## ANKMY2 (Ankyrin repeat and MYND domain containing 2), Chlorocebus sabaeus [A0A0D9RLZ0]

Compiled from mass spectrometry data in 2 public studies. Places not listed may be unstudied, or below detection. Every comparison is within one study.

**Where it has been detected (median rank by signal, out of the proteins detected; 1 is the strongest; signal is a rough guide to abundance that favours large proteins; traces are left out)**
Vero E6 cells (Chlorocebus sabaeus with Severe acute respiratory syndrome coronavirus 2) — rank 2200 of 6100 (1 study)
Vero E6 cells — rank 2300 of 6100 (1 study)
COS-7 cells — rank 5100 of 7900 (1 study)